## Drosophila melanogaster Dmel\CG4377 – GH06474p

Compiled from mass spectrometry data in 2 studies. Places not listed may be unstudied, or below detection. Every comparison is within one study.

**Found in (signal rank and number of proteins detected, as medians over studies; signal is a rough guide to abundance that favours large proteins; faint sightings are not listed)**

- midgut — rank 480 of 2400 (1 study)

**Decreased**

- dissected guts of adult male Drosophila melanogaster | P. entomophila infection (6 h) vs uninfected | 2.8× (n=5)
- dissected guts of adult male Drosophila melanogaster | P. entomophila infection (16 h) vs uninfected | 3.6× (n=5)
- dissected guts of adult female Drosophila melanogaster | P. entomophila infection (16 h) vs uninfected | 6.5× (n=5)